Title: Glucaric acid

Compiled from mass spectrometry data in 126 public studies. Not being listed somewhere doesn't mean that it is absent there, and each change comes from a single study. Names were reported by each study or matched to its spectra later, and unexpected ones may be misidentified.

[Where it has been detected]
• liver (Mus musculus) — 11 studies
• blood serum (Mus musculus) — 9 studies
• blood plasma (Homo sapiens) — 7 studies
• blood serum (Homo sapiens) — 6 studies
• urine (Homo sapiens) — 6 studies
• blood plasma (Mus musculus) — 5 studies
• liver (Homo sapiens) — 4 studies
• cecal contents (Mus musculus) — 3 studies
• infected red blood cells (Plasmodium falciparum with Homo sapiens) — 3 studies
• uterine fluid (Bos taurus) — 2 studies
• blood serum (Canis lupus familiaris) — 2 studies
• feces (Homo sapiens) — 2 studies
• feces (Mus musculus) — 2 studies
• bone marrow-derived macrophages (Mus musculus) — 2 studies
• small intestine contents (Mus musculus) — 2 studies
• hippocampus (Rattus norvegicus) — 2 studies
• cultured cells (Saccharomyces cerevisiae) — 2 studies
• eggs (Aedes albopictus) — 1 study
• whole animal (Aphaenogaster picea) — 1 study
• inflorescence (Arabidopsis thaliana) — 1 study
• leaf (Arabidopsis thaliana) — 1 study
• root (Arabidopsis thaliana) — 1 study
• blood plasma (Bos taurus) — 1 study
• leaf (Brassica nigra) — 1 study
• L1 larva (Caenorhabditis elegans) — 1 study
• milk (Capra hircus) — 1 study
• edible part (Capsicum annuum) — 1 study
• root (Cynodon transvaalensis with Belonolaimus longicaudatus) — 1 study
• whole larva (Danio rerio) — 1 study
• brain (Danio rerio) — 1 study
• eye (Danio rerio) — 1 study
• fin (Danio rerio) — 1 study
• heart (Danio rerio) — 1 study
• intestine (Danio rerio) — 1 study
• liver (Danio rerio) — 1 study
• muscle (Danio rerio) — 1 study
• blood serum (Danio rerio) — 1 study
• edible part (Daucus carota) — 1 study
• whole body (Drosophila melanogaster) — 1 study
• head (Drosophila melanogaster) — 1 study
• fruit (Eriobotrya japonica) — 1 study
• fruit (Fragaria x ananassa) — 1 study
• edible part (Glycine max) — 1 study
• latex (Hevea brasiliensis) — 1 study
• cerebrospinal fluid (Homo sapiens) — 1 study
• keratinocytes (Homo sapiens) — 1 study
• HT-29 cells (Homo sapiens) — 1 study
• breast milk (Homo sapiens) — 1 study
• red blood cells (Homo sapiens) — 1 study
• neutrophils (Homo sapiens) — 1 study
• pulmonary artery smooth muscle cells (Homo sapiens) — 1 study
• MIA PaCa-2 cells (Homo sapiens) — 1 study
• HEK293 cells (Homo sapiens) — 1 study
• HEK293T cells (Homo sapiens) — 1 study
• IMR-90 cells (Homo sapiens) — 1 study
• A-498 cells (Homo sapiens) — 1 study
• UMRC-2 cells (Homo sapiens) — 1 study
• UMRC-6 cells (Homo sapiens) — 1 study
• iPSC-derived forebrain neurons (Homo sapiens) — 1 study
• leaf (Lactuca sativa) — 1 study
• seed (Lens culinaris) — 1 study
• fruit (Malus domestica) — 1 study
• pupa (Megachile rotundata) — 1 study
• blood plasma (Mirounga angustirostris) — 1 study
• gut (Mus musculus) — 1 study
• hindbrain (Mus musculus) — 1 study
• feces (Mus musculus with Bacteroides acidifaciens) — 1 study
• lung (Mus musculus) — 1 study
• kidney (Mus musculus) — 1 study
• cecal contents (Mus musculus with Clostridioides difficile) — 1 study
• kidney cortex (Mus musculus) — 1 study
• cecal contents (Mus musculus with Clostridium sporogenes) — 1 study
• feces (Mus musculus with Clostridium sporogenes) — 1 study
• urine (Mus musculus) — 1 study
• cecal contents (Mus musculus with Bacteroides thetaiotaomicron with Clostridium sporogenes with Escherichia coli) — 1 study
• cecal contents (Mus musculus with Bacteroides thetaiotaomicron with Clostridium sporogenes with Escherichia coli with Clostridioides difficile) — 1 study
• podocytes (Mus musculus) — 1 study
• hematopoietic stem and progenitor cells (Mus musculus) — 1 study
• tumor-infiltrating neutrophils (Mus musculus) — 1 study
• cecal contents (Mus musculus with Eggerthella lenta) — 1 study
• large intestine contents (Mus musculus) — 1 study
• large intestine contents (Mus musculus with Eggerthella lenta) — 1 study
• small intestine contents (Mus musculus with Eggerthella lenta) — 1 study
• feces (Mus musculus with Limosilactobacillus reuteri) — 1 study
• leaf (Panicum maximum) — 1 study
• edible part (Phaseolus vulgaris) — 1 study
• fruit (Prunus armeniaca) — 1 study
• acorn (Quercus ilex) — 1 study
• hypothalamus (Rattus norvegicus) — 1 study
• brain (Rattus norvegicus) — 1 study
• liver (Rattus norvegicus) — 1 study
• esophageal epithelium (Rattus norvegicus) — 1 study
• right atrium (Rattus norvegicus) — 1 study
• bone mesenchymal stem cells (Rattus norvegicus) — 1 study
• adult female worms (Schistosoma mansoni) — 1 study
• edible part (Solanum lycopersicum) — 1 study
• fruit (Solanum lycopersicum) — 1 study
• blood plasma (Tamiasciurus hudsonicus) — 1 study
• flag leaf (Triticum aestivum) — 1 study
• seed (Vigna unguiculata) — 1 study
• leaf (Zea mays) — 1 study
• endosperm (Zea mays) — 1 study
• kernel (Zea mays) — 1 study
• shoot (Zea mays) — 1 study
• small intestine contents (microbial community with Mus musculus) — 1 study
• cecal microbiota (microbial community) — 1 study
• feces (microbial community with Canis lupus familiaris) — 1 study
• feces (microbial community with Homo sapiens) — 1 study

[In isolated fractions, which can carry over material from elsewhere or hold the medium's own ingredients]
• breast milk, fat fraction (Homo sapiens) — 1 study
• breast milk, skim fraction (Homo sapiens) — 1 study

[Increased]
• mouse 3T3-L1 cells | day 7 of differentiation vs day 0, control siRNA | quantified only in si-Ctr day 7 (n=3)
• unpaired adult female Schistosoma mansoni worms cultured in vitro | ascorbate vs no ascorbate (24 h) | 4.7-fold (n=5)
• blood plasma of adult humans | severe vs moderate COVID-19 | 2.1-fold (n=47)
• serum of C57BL/6J mice bearing orthotopic PDAC tumors | metronidazole vs untreated | 5.1-fold (n=5)
• cecal contents of adult C57BL/6 mice | streptomycin treatment vs untreated | quantified only in Cecum streptomycin (n=4)
• luminal contents of the cecum of C57BL/6 mice | amoxicillin vs vehicle | 290-fold (n=6)
• cecal contents of germ-free BALB/c mice | fiber-rich vs fiber-free diet, both germ-free | quantified only in GF fiber-rich (n=4)
• luminal contents of the colon of C57BL/6 mice | amoxicillin vs vehicle | 120-fold (n=5)
• met6 knockout Saccharomyces cerevisiae CEN.PK cells | 15 h methionine removal vs 0 h (methionine-supplemented) | 4-fold (n=3)
• SAM1 SAM2 double-knockout Saccharomyces cerevisiae cells (CEN.PK) | 6 h after SAM withdrawal vs 0 h | 2.3-fold (n=3)
• SAM1 SAM2 double-knockout Saccharomyces cerevisiae cells (CEN.PK) | 15 h after SAM withdrawal vs 0 h | 3.3-fold (n=3)
• kidney cortex of male Sprague Dawley rats | severe hyperglycemia (streptozotocin diabetes, standard insulin) vs non-diabetic control | 2-fold (n=12)
• leaves of 4-week-old Brassica nigra plants | methyl jasmonate vs mock-sprayed control | 1.8-fold (n=10)
• leaves of 4-week-old Brassica nigra plants | Pieris brassicae caterpillar herbivory vs no herbivory | 2.1-fold (n=10)
• liver of adult male and female C57BL/6J mice | high-fat diet with 1.5% BHA vs high-fat diet alone | 1.6-fold (n=14)
• phloem of green ash (Fraxinus pennsylvanica) trees infested by emerald ash borer, sampled in a natural forest | infested gallery phloem vs adjacent uninfested phloem | 17-fold (n=4)
• differentiated mouse podocyte cell line cells | Tug1 knockdown vs pLKO control | 1.8-fold (n=3)
• right atrial tissue of ex vivo Langendorff-perfused rat hearts | 25 min ischemia with 30 min reperfusion vs non-ischemic control | 2-fold (n=3)

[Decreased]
• mouse 3T3-L1 cells | Idh3b siRNA vs control siRNA, day 7 of differentiation | quantified only in si-Ctr day 7 (n=3)
• blood plasma of Malian individuals infected with Plasmodium falciparum | febrile malaria in transmission season vs asymptomatic infection at end of dry season | 3.3-fold (n=12)
• serum of adults | type 2 diabetes mellitus vs healthy control | 1.8-fold (n=100)
• cecal content of cefoperazone-treated adult C57BL/6 mice | 30 h after C. difficile challenge vs before challenge | 3.7-fold (n=7)
• feces of germ-free C57BL/6 mice | Bacteroides acidifaciens colonization vs germ-free | 2.1-fold (n=4)
• flag leaves of bread wheat cultivar Sonalika | high temperature vs control temperature, 7 days | 2-fold (n=6)
• kidney cortex of male Sprague Dawley rats | moderate hyperglycemia (streptozotocin diabetes, intensive insulin) vs non-diabetic control | 1.7-fold (n=12)
• kidney cortex of male Sprague Dawley rats | moderate hyperglycemia (intensive insulin) vs severe hyperglycemia (standard insulin) in streptozotocin diabetes | 3.4-fold (n=12)
• lungs of 10-week-old female db/db mice vs lungs of 10-week-old female WT C57BL/6J mice | db/db vs WT, both exposed to room air | 3.3-fold (n=8)
• seeds of cowpea (Vigna unguiculata) | germinated 24 h (30 °C, 6 h light, 110% water) vs soaked 5 h | 1.5-fold (n=3)
• mid-stream spot urine from adult volunteers | 24 h refrigeration vs immediate freezing, with borate | 5.9-fold (n=13)
• uterine fluid of Holstein dairy cows | cows with metritis vs matched cows without metritis, on the day of metritis diagnosis | 1.6-fold (n=52)

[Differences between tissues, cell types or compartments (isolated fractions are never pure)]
• Quercus ilex | leaf vs acorn | quantified only in Acorn (n=3)